**Cysteine dioxygenase (CDO1), Equus caballus**

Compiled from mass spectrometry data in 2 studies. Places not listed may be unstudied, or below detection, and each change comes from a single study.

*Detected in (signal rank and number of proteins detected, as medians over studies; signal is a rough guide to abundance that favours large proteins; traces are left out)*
superficial digital flexor tendon	#550 of 4600 (1 study)
deep digital flexor tendon	#590 of 3900 (1 study)
common digital extensor tendon	#1500 of 3800 (1 study)
articular cartilage	#2100 of 3000 (1 study)

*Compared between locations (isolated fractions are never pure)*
superficial digital flexor tendon vs common digital extensor tendon [Equus caballus]: 3.1x higher (n=19)